**CTP synthase (pyrG) in Zymomonas mobilis**

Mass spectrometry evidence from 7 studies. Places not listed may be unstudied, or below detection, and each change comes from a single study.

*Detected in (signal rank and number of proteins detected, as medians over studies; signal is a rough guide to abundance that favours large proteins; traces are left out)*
- cultured cells; rank 150 of 1500 (7 studies, 110 to 320)

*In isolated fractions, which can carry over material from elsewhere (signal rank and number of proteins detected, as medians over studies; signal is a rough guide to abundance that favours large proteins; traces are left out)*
- cultured cells, culture medium; rank 360 of 1200 (1 study)

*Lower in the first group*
- cellobiose-adapted growth vs glucose growth, in cell pellets of Zymomonas mobilis ZM4 expressing Caulobacter crescentus glycosyl hydrolase GH3: 2.5x (n=3)
- 0.3 M ethanol vs untreated minimal medium, in Zymomonas mobilis ZM4 cultures grown anaerobically: 1.6x (n=3)